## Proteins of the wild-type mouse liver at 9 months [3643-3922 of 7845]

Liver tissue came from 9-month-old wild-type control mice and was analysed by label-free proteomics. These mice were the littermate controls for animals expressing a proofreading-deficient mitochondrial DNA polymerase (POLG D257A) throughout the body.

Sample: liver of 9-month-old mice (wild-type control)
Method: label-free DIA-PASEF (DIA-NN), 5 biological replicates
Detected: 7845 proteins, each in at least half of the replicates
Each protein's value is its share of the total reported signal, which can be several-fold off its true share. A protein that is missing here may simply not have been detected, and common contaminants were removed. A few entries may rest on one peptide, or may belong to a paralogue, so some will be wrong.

Rank,Gene,Protein id,Name,Abundance (ppm),Seen in
3643,Pum3,Q8BKS9,Pumilio homolog 3,16,5/5
3644,Actg2,P63268,"Actin, gamma-enteric smooth muscle",16,5/5
3645,Irs1,P35569,Insulin receptor substrate 1,16,5/5
3646,Btf3,Q64152,Transcription factor BTF3,16,5/5
3647,Rbm12,Q8R4X3,RNA-binding protein 12,16,5/5
3648,Upf2,A2AT37,Regulator of nonsense transcripts 2,16,5/5
3649,Hspbp1,Q99P31,Hsp70-binding protein 1,16,5/5
3650,Tomm5,B1AXP6,Mitochondrial import receptor subunit TOM5 homolog,16,5/5
3651,Oma1,Q9D8H7,"Metalloendopeptidase OMA1, mitochondrial",16,5/5
3652,Pfdn1,Q9CWM4,Prefoldin subunit 1,16,5/5
3653,Cog1,Q9Z160,Conserved oligomeric Golgi complex subunit 1,16,5/5
3654,Arhgap45,Q3TBD2,Rho GTPase-activating protein 45,16,5/5
3655,Sh3bgrl2,Q8BG73,SH3 domain-binding glutamic acid-rich-like protein 2,16,5/5
3656,Smpdl3a,P70158,Cyclic GMP-AMP phosphodiesterase SMPDL3A,16,5/5
3657,Crocc,Q8CJ40,Rootletin,16,5/5
3658,Rap1a,P62835,Ras-related protein Rap-1A,16,5/5
3659,Fam98b,Q80VD1,Protein FAM98B,16,5/5
3660,Ube2r2,Q6ZWZ2,Ubiquitin-conjugating enzyme E2 R2,16,5/5
3661,Sbno1,Q689Z5,Protein strawberry notch homolog 1,16,5/5
3662,C8b,Q8BH35,Complement component C8 beta chain,16,5/5
3663,Atp6v1d,P57746,V-type proton ATPase subunit D,16,5/5
3664,Abca8b,Q8K440,ABC-type organic anion transporter ABCA8B,16,5/5
3665,Trmt5,Q9D0C4,tRNA (guanine(37)-N(1))-methyltransferase,16,5/5
3666,Lamtor3,O88653,Ragulator complex protein LAMTOR3,16,5/5
3667,Ubr3,Q5U430,E3 ubiquitin-protein ligase UBR3,16,5/5
3668,Metap1d,Q9CPW9,"Methionine aminopeptidase 1D, mitochondrial",16,5/5
3669,Fdx2,Q9CPW2,"Ferredoxin-2, mitochondrial",16,5/5
3670,Plekha6,Q7TQG1,Pleckstrin homology domain-containing family A member 6,16,5/5
3671,Pafah1b3,Q61205,Platelet-activating factor acetylhydrolase IB subunit alpha1,16,5/5
3672,Nxf1,Q99JX7,Nuclear RNA export factor 1,16,5/5
3673,Pofut1,Q91ZW2,GDP-fucose protein O-fucosyltransferase 1,16,5/5
3674,Sec31b,Q3TZ89,Protein transport protein Sec31B,16,5/5
3675,Txlnb,Q8VBT1,Beta-taxilin,16,4/5
3676,S100a1,P56565,Protein S100-A1,16,5/5
3677,Usp25,P57080,Ubiquitin carboxyl-terminal hydrolase 25,16,5/5
3678,Hat1,Q8BY71,Histone acetyltransferase type B catalytic subunit,16,5/5
3679,Hip1,Q8VD75,Huntingtin-interacting protein 1,16,5/5
3680,Msi2,Q920Q6,RNA-binding protein Musashi homolog 2,16,5/5
3681,Rad50,P70388,DNA repair protein RAD50,16,5/5
3682,Nedd8,P29595,Ubiquitin-like protein NEDD8,16,5/5
3683,Parvb,Q9ES46,Beta-parvin,16,5/5
3684,Mob2,Q8VI63,MOB kinase activator 2,16,5/5
3685,Nadk,P58058,NAD kinase,16,5/5
3686,Ccdc90b,Q8C3X2,"Coiled-coil domain-containing protein 90B, mitochondrial",16,5/5
3687,Fscn1,Q61553,Fascin,16,5/5
3688,Top3b,Q9Z321,DNA topoisomerase 3-beta-1,16,5/5
3689,Vma21,Q78T54,Vacuolar ATPase assembly integral membrane protein Vma21,16,5/5
3690,Itgb5,O70309,Integrin beta-5,16,5/5
3691,Dcaf1,Q80TR8,DDB1- and CUL4-associated factor 1,16,5/5
3692,Tmem11,Q8BK08,"Transmembrane protein 11, mitochondrial",16,5/5
3693,Hint3,Q9CPS6,Adenosine 5'-monophosphoramidase HINT3,16,5/5
3694,Erlec1,Q8VEH8,Endoplasmic reticulum lectin 1,16,5/5
3695,Mbd3,Q9Z2D8,Methyl-CpG-binding domain protein 3,16,5/5
3696,Naalad2,Q9CZR2,N-acetylated-alpha-linked acidic dipeptidase 2,16,5/5
3697,Hgsnat,Q3UDW8,Heparan-alpha-glucosaminide N-acetyltransferase,16,5/5
3698,Niban2,Q8R1F1,Protein Niban 2,16,5/5
3699,Cstf3,Q99LI7,Cleavage stimulation factor subunit 3,16,5/5
3700,Smpd4,Q6ZPR5,Sphingomyelin phosphodiesterase 4,16,5/5
3701,Mapre2,Q8R001,Microtubule-associated protein RP/EB family member 2,16,5/5
3702,Psmg1,Q9JK23,Proteasome assembly chaperone 1,16,5/5
3703,Slc7a2,P18581,Cationic amino acid transporter 2,16,5/5
3704,Eva1a,Q91WM6,Protein eva-1 homolog A,16,5/5
3705,Ppp1cc,P63087,Serine/threonine-protein phosphatase PP1-gamma catalytic subunit,16,5/5
3706,Ppp1r10,Q80W00,Serine/threonine-protein phosphatase 1 regulatory subunit 10,16,5/5
3707,Mib1,Q80SY4,E3 ubiquitin-protein ligase MIB1,16,5/5
3708,Wdr13,Q91V09,WD repeat-containing protein 13,16,5/5
3709,Ubxn2b,Q0KL01,UBX domain-containing protein 2B,16,5/5
3710,Filip1,Q9CS72,Filamin-A-interacting protein 1,16,5/5
3711,Nudt4,Q8R2U6,Diphosphoinositol polyphosphate phosphohydrolase 2,16,5/5
3712,Tubb1,A2AQ07,Tubulin beta-1 chain,16,5/5
3713,Ctsl,P06797,Procathepsin L,16,5/5
3714,Uqcc2,Q9CQY6,Ubiquinol-cytochrome c reductase complex assembly factor 2,16,4/5
3715,Exoc6,Q8R313,Exocyst complex component 6,16,5/5
3716,Anp32e,P97822,Acidic leucine-rich nuclear phosphoprotein 32 family member E,16,5/5
3717,Tmx4,Q8C0L0,Thioredoxin-related transmembrane protein 4,16,5/5
3718,Mrps11,Q9DCA2,Small ribosomal subunit protein uS11m,16,5/5
3719,Thy1,P01831,Thy-1 membrane glycoprotein,16,5/5
3720,Pfkp,Q9WUA3,"ATP-dependent 6-phosphofructokinase, platelet type",16,5/5
3721,2810459M11Rik,B7ZMV2,C2orf72-like C-terminal domain-containing protein,16,5/5
3722,Sik3,Q6P4S6,Serine/threonine-protein kinase SIK3,16,5/5
3723,Mapk8,A6P3E4,Stress-activated protein kinase JNK,16,5/5
3724,Tex10,Q3URQ0,Testis-expressed protein 10,16,5/5
3725,Gmpr2,Q99L27,GMP reductase 2,16,5/5
3726,Tmem177,Q8BPE4,Transmembrane protein 177,16,5/5
3727,Limd1,Q9QXD8,LIM domain-containing protein 1,16,5/5
3728,Lin7a,Q8JZS0,Protein lin-7 homolog A,15,5/5
3729,Sipa1,P46062,Signal-induced proliferation-associated protein 1,15,5/5
3730,Wdr43,Q6ZQL4,WD repeat-containing protein 43,15,5/5
3731,Adnp,Q9Z103,Activity-dependent neuroprotector homeobox protein,15,5/5
3732,Mrps15,Q9DC71,Small ribosomal subunit protein uS15m,15,5/5
3733,Alg9,Q8VDI9,"Alpha-1,2-mannosyltransferase ALG9",15,5/5
3734,Mrpl14,Q9D1I6,Large ribosomal subunit protein uL14m,15,5/5
3735,Tstd3,Q9D0B5,Thiosulfate sulfurtransferase/rhodanese-like domain-containing protein 3,15,5/5
3736,Gpc1,Q9QZF2,Glypican-1,15,5/5
3737,Epx,P49290,Eosinophil peroxidase,15,5/5
3738,Gm2663,F6R7E8,Predicted gene 2663,15,5/5
3739,Mrps6,P58064,Small ribosomal subunit protein bS6m,15,5/5
3740,Q61667,Q61667,Histone H4,15,5/5
3741,Snx18,Q91ZR2,Sorting nexin-18,15,5/5
3742,Commd7,Q8BG94,COMM domain-containing protein 7,15,5/5
3743,Mrps17,Q9CQE3,Small ribosomal subunit protein uS17m,15,5/5
3744,Ptgis,O35074,Prostacyclin synthase,15,5/5
3745,Cda,P56389,Cytidine deaminase,15,5/5
3746,Abca1,P41233,Phospholipid-transporting ATPase ABCA1,15,5/5
3747,Cstf1,Q99LC2,Cleavage stimulation factor subunit 1,15,5/5
3748,Dnajc22,Q8CHS2,DnaJ homolog subfamily C member 22,15,5/5
3749,Gatm,Q9D964,"Glycine amidinotransferase, mitochondrial",15,5/5
3750,Bcam,Q9R069,Basal cell adhesion molecule,15,5/5
3751,Arpin,Q9D0A3,Arpin,15,5/5
3752,Hspb7,P35385,Heat shock protein beta-7,15,5/5
3753,Tbl1xr1,Q8BHJ5,F-box-like/WD repeat-containing protein TBL1XR1,15,5/5
3754,Sra1,Q80VJ2,Steroid receptor RNA activator 1,15,5/5
3755,Ptgfrn,Q9WV91,Prostaglandin F2 receptor negative regulator,15,5/5
3756,Plod3,Q9R0E1,Multifunctional procollagen lysine hydroxylase and glycosyltransferase LH3,15,5/5
3757,Washc1,Q8VDD8,WASH complex subunit 1,15,5/5
3758,Vcam1,P29533,Vascular cell adhesion protein 1,15,5/5
3759,Nt5dc3,Q3UHB1,5'-nucleotidase domain-containing protein 3,15,5/5
3760,Dctpp1,Q9QY93,dCTP pyrophosphatase 1,15,5/5
3761,Tbc1d5,Q80XQ2,TBC1 domain family member 5,15,5/5
3762,Slc25a24,Q8BMD8,Mitochondrial adenyl nucleotide antiporter SLC25A24,15,5/5
3763,Napsa,O09043,Napsin-A,15,5/5
3764,Atp6v1f,Q9D1K2,V-type proton ATPase subunit F,15,5/5
3765,Ccdc9,Q8VC31,Coiled-coil domain-containing protein 9,15,5/5
3766,Jagn1,Q5XKN4,Protein jagunal homolog 1,15,5/5
3767,Pitpnc1,Q8K4R4,Cytoplasmic phosphatidylinositol transfer protein 1,15,5/5
3768,C4bpa,P08607,C4b-binding protein,15,5/5
3769,Nedd4l,Q8CFI0,E3 ubiquitin-protein ligase NEDD4-like,15,5/5
3770,Igfbp7,Q61581,Insulin-like growth factor-binding protein 7,15,5/5
3771,Sdf2,Q9DCT5,Stromal cell-derived factor 2,15,5/5
3772,Cryzl1,Q921W4,Quinone oxidoreductase-like protein 1,15,5/5
3773,Atrx,Q61687,Transcriptional regulator ATRX,15,5/5
3774,Pald1,P70261,Paladin,15,5/5
3775,Usp39,Q3TIX9,Ubiquitin carboxyl-terminal hydrolase 39,15,5/5
3776,Cdc40,Q9DC48,Pre-mRNA-processing factor 17,15,5/5
3777,Rasa1,E9PYG6,Ras GTPase-activating protein 1,15,5/5
3778,Ngef,Q8CHT1,Ephexin-1,15,5/5
3779,Mrpl20,Q9CQL4,Large ribosomal subunit protein bL20m,15,5/5
3780,Ighg1,P01868,Ig gamma-1 chain C region secreted form,15,5/5
3781,Itgb6,Q9Z0T9,Integrin beta-6,15,4/5
3782,Pggt1b,Q8BUY9,Geranylgeranyl transferase type-1 subunit beta,15,5/5
3783,Casp1,P29452,Caspase-1,15,5/5
3784,Dtd2,Q8BHA3,D-aminoacyl-tRNA deacylase 2,15,5/5
3785,Plekha5,E9Q6H8,"Pleckstrin homology domain containing, family A member 5",15,5/5
3786,Alg10b,Q3UGP8,"Dol-P-Glc:Glc(2)Man(9)GlcNAc(2)-PP-Dol alpha-1,2-glucosyltransferase",15,5/5
3787,Gm17949,A0A1B0GRV7,"Predicted gene, 17949",15,5/5
3788,Abhd4,Q8VD66,(Lyso)-N-acylphosphatidylethanolamine lipase,15,5/5
3789,Chchd4,Q8VEA4,Mitochondrial intermembrane space import and assembly protein 40,15,5/5
3790,Magix,Q4KL35,PDZ domain-containing protein MAGIX,15,5/5
3791,Adrm1,Q9JKV1,Proteasomal ubiquitin receptor ADRM1,15,5/5
3792,Sypl1,O09117,Synaptophysin-like protein 1,15,5/5
3793,Endod1,Q8C522,Endonuclease domain-containing 1 protein,15,5/5
3794,Nfkb2,Q9WTK5,Nuclear factor NF-kappa-B p100 subunit,15,5/5
3795,Chid1,Q922Q9,Chitinase domain-containing protein 1,15,5/5
3796,Gcc2,Q8CHG3,GRIP and coiled-coil domain-containing protein 2,15,5/5
3797,Akt1s1,Q9D1F4,Proline-rich AKT1 substrate 1,15,5/5
3798,Ubxn6,Q99PL6,UBX domain-containing protein 6,15,5/5
3799,Tax1bp1,Q3UKC1,Tax1-binding protein 1 homolog,15,5/5
3800,Sult1c2,Q9D939,Sulfotransferase 1C2,15,5/5
3801,Ctsf,Q9R013,Cathepsin F,15,5/5
3802,Plk1,Q07832,Serine/threonine-protein kinase PLK1,15,5/5
3803,Ccny,Q8BGU5,Cyclin-Y,15,5/5
3804,Dgat1,Q9Z2A7,Diacylglycerol O-acyltransferase 1,15,5/5
3805,Lipe,P54310,Hormone-sensitive lipase,15,5/5
3806,Adipoq,Q60994,Adiponectin,15,5/5
3807,Wdr18,Q4VBE8,WD repeat-containing protein 18,15,5/5
3808,Psmg2,Q9EST4,Proteasome assembly chaperone 2,15,5/5
3809,Pbdc1,Q9D0B6,Protein PBDC1,15,5/5
3810,Gid8,Q9D7M1,Glucose-induced degradation protein 8 homolog,15,5/5
3811,Cnot9,Q9JKY0,CCR4-NOT transcription complex subunit 9,15,5/5
3812,Aoc3,O70423,Amine oxidase [copper-containing] 3,15,5/5
3813,Dut,Q9CQ43,Deoxyuridine 5'-triphosphate nucleotidohydrolase,15,5/5
3814,Sccpdh,Q8R127,Saccharopine dehydrogenase-like oxidoreductase,15,4/5
3815,Bin2,D3Z6Q9,Bridging integrator 2,15,5/5
3816,Tbc1d24,Q3UUG6,TBC1 domain family member 24,15,5/5
3817,Vps33b,P59016,Vacuolar protein sorting-associated protein 33B,15,5/5
3818,Cbr3,Q8K354,Carbonyl reductase [NADPH] 3,15,5/5
3819,Itgav,P43406,Integrin alpha-V,15,5/5
3820,Mrpl21,Q9D1N9,Large ribosomal subunit protein bL21m,15,5/5
3821,Poglut1,Q8BYB9,Protein O-glucosyltransferase 1,15,5/5
3822,Taf15,Q3TLE4,TATA-binding protein-associated factor 2N,15,5/5
3823,Tacc1,Q6Y685,Transforming acidic coiled-coil-containing protein 1,15,5/5
3824,Pex11g,Q6P6M5,Peroxisomal membrane protein 11C,15,5/5
3825,Ddx18,Q8K363,ATP-dependent RNA helicase DDX18,15,5/5
3826,Man1a2,P39098,"Mannosyl-oligosaccharide 1,2-alpha-mannosidase IB",15,5/5
3827,Cript,O70333,Cysteine-rich PDZ-binding protein,15,5/5
3828,mt-Nd2,P03893,NADH-ubiquinone oxidoreductase chain 2,15,5/5
3829,Inpp5a,Q7TNC9,Inositol polyphosphate-5-phosphatase A,15,5/5
3830,Ppp1r18,Q8BQ30,Phostensin,15,5/5
3831,Lims1,Q99JW4,LIM and senescent cell antigen-like-containing domain protein 1,14,5/5
3832,Rab33b,O35963,Ras-related protein Rab-33B,14,5/5
3833,Ace,P09470,Angiotensin-converting enzyme,14,4/5
3834,Cdh5,P55284,Cadherin-5,14,5/5
3835,Rpl39,P62892,Large ribosomal subunit protein eL39,14,5/5
3836,Zc3h4,Q6ZPZ3,Zinc finger CCCH domain-containing protein 4,14,5/5
3837,Trabd,Q99JY4,TraB domain-containing protein,14,5/5
3838,Cnpy3,Q9DAU1,Protein canopy homolog 3,14,5/5
3839,Ago1,Q8CJG1,Protein argonaute-1,14,5/5
3840,Dnajc1,Q61712,DnaJ homolog subfamily C member 1,14,5/5
3841,Cnot3,Q8K0V4,CCR4-NOT transcription complex subunit 3,14,5/5
3842,Nup188,Q6ZQH8,Nucleoporin NUP188,14,5/5
3843,Ppp2r1b,Q7TNP2,Serine/threonine-protein phosphatase 2A 65 kDa regulatory subunit A beta isoform,14,5/5
3844,Kdelr2,Q9CQM2,ER lumen protein-retaining receptor 2,14,5/5
3845,Aftph,Q80WT5,Aftiphilin,14,5/5
3846,Nucb2,P81117,Nucleobindin-2,14,5/5
3847,Pecam1,Q08481,Platelet endothelial cell adhesion molecule,14,5/5
3848,Ubqln2,Q9QZM0,Ubiquilin-2,14,5/5
3849,Hikeshi,Q9DD02,Protein Hikeshi,14,5/5
3850,Minar2,Q8C4X7,Major intrinsically disordered NOTCH2-binding receptor 1-like homolog,14,5/5
3851,Tmem53,Q9D0Z3,Transmembrane protein 53,14,5/5
3852,Sdhaf2,Q8C6I2,"Succinate dehydrogenase assembly factor 2, mitochondrial",14,5/5
3853,Rcn2,Q8BP92,Reticulocalbin-2,14,5/5
3854,Tpm2,Q6PJ18,Tpm2 protein,14,5/5
3855,Tspan9,Q8BJU2,Tetraspanin-9,14,5/5
3856,Rpia,P47968,Ribose-5-phosphate isomerase,14,5/5
3857,Isoc2b,Q9DCC7,Isochorismatase domain-containing protein 2B,14,5/5
3858,Pcnp,Q6P8I4,PEST proteolytic signal-containing nuclear protein,14,5/5
3859,Kri1,Q8VDQ9,Protein KRI1 homolog,14,5/5
3860,Lonrf1,D3YY23,LON peptidase N-terminal domain and RING finger protein 1,14,5/5
3861,Lman2l,P59481,VIP36-like protein,14,5/5
3862,Tmed1,Q3V009,Transmembrane emp24 domain-containing protein 1,14,5/5
3863,Gba2,Q69ZF3,Non-lysosomal glucosylceramidase,14,5/5
3864,Bag5,Q8CI32,BAG family molecular chaperone regulator 5,14,5/5
3865,Hbb-bh0,P04443,Hemoglobin subunit beta-H0,14,5/5
3866,Nudcd2,Q9CQ48,NudC domain-containing protein 2,14,5/5
3867,Fkbp11,Q9D1M7,Peptidyl-prolyl cis-trans isomerase FKBP11,14,5/5
3868,Rab4b,Q91ZR1,Ras-related protein Rab-4B,14,5/5
3869,Iglv2,A4FU62,LOC207685 protein,14,5/5
3870,Coch,Q62507,Cochlin,14,5/5
3871,Hsc70t,Q91ZU4,Heat shock protein Hsc70t,14,5/5
3872,Tlcd2,Q8VC26,TLC domain-containing protein 2,14,5/5
3873,Dock10,Q8BZN6,Dedicator of cytokinesis protein 10,14,5/5
3874,Ubr1,O70481,E3 ubiquitin-protein ligase UBR1,14,5/5
3875,Btbd1,P58544,BTB/POZ domain-containing protein 1,14,5/5
3876,Dctn4,Q8CBY8,Dynactin subunit 4,14,5/5
3877,Atp8a1,P70704,Phospholipid-transporting ATPase IA,14,5/5
3878,Pold1,P52431,DNA polymerase delta catalytic subunit,14,5/5
3879,Fip1l1,Q9D824,Pre-mRNA 3'-end-processing factor FIP1,14,5/5
3880,Lemd3,Q9WU40,Inner nuclear membrane protein Man1,14,5/5
3881,Spryd7,Q3TFQ1,SPRY domain-containing protein 7,14,5/5
3882,Mlx,O08609,Max-like protein X,14,5/5
3883,Ampd3,O08739,AMP deaminase 3,14,5/5
3884,Smarce1,O54941,SWI/SNF-related matrix-associated actin-dependent regulator of chromatin subfamily E member 1,14,5/5
3885,Mpeg1,A1L314,Macrophage-expressed gene 1 protein,14,5/5
3886,Rasgrp2,Q9QUG9,RAS guanyl-releasing protein 2,14,5/5
3887,Dpm3,Q9D1Q4,Dolichol-phosphate mannosyltransferase subunit 3,14,5/5
3888,Dohh,Q99LN9,Deoxyhypusine hydroxylase,14,5/5
3889,Commd10,Q8JZY2,COMM domain-containing protein 10,14,5/5
3890,Pspc1,Q8R326,Paraspeckle component 1,14,5/5
3891,Tep1,P97499,Telomerase protein component 1,14,5/5
3892,Sqle,P52019,Squalene monooxygenase,14,5/5
3893,Proc,P33587,Vitamin K-dependent protein C,14,5/5
3894,Tbc1d22a,Q8R5A6,TBC1 domain family member 22A,14,5/5
3895,Pdlim7,Q3TJD7,PDZ and LIM domain protein 7,14,5/5
3896,Tefm,Q5SSK3,"Transcription elongation factor, mitochondrial",14,5/5
3897,Ttc19,Q8CC21,"Tetratricopeptide repeat protein 19, mitochondrial",14,5/5
3898,Sfxn3,Q91V61,Sideroflexin-3,14,5/5
3899,Ppfia1,B2RXQ2,Ppfia1 protein,14,5/5
3900,Itpr3,P70227,"Inositol 1,4,5-trisphosphate-gated calcium channel ITPR3",14,5/5
3901,Dnm3,Q8BZ98,Dynamin-3,14,5/5
3902,Vsig4,F6TUL9,V-set and immunoglobulin domain containing 4,14,5/5
3903,Rbm6,S4R1W5,RNA binding motif protein 6,14,5/5
3904,Slc44a2,Q8BY89,Choline transporter-like protein 2,14,5/5
3905,Vta1,Q9CR26,Vacuolar protein sorting-associated protein VTA1 homolog,14,5/5
3906,Tyw1,Q8BJM7,S-adenosyl-L-methionine-dependent tRNA 4-demethylwyosine synthase TYW1,14,5/5
3907,Ikbkb,O88351,Inhibitor of nuclear factor kappa-B kinase subunit beta,14,5/5
3908,Mcm6,P97311,DNA replication licensing factor MCM6,14,4/5
3909,Nlrc4,Q3UP24,NLR family CARD domain-containing protein 4,14,3/5
3910,Slc25a51,Q5HZI9,Mitochondrial nicotinamide adenine dinucleotide transporter SLC25A51,14,5/5
3911,Ddx47,Q9CWX9,Probable ATP-dependent RNA helicase DDX47,14,5/5
3912,Chmp2a,Q9DB34,Charged multivesicular body protein 2a,14,5/5
3913,Septin4,P28661,Septin-4,14,5/5
3914,Synpo2l,Q8BWB1,Synaptopodin 2-like protein,14,3/5
3915,Cyp2b10,P12791,Cytochrome P450 2B10,14,5/5
3916,Clns1a,Q61189,Methylosome subunit pICln,14,5/5
3917,Camk1,Q91YS8,Calcium/calmodulin-dependent protein kinase type 1,14,5/5
3918,Srpk1,O70551,SRSF protein kinase 1,14,5/5
3919,C1rl,Q3UZ09,Complement C1r subcomponent-like protein,14,5/5
3920,Brk1,Q91VR8,Protein BRICK1,14,5/5
3921,Aaas,P58742,Aladin,14,5/5
3922,Tnpo2,Q99LG2,Transportin-2,14,5/5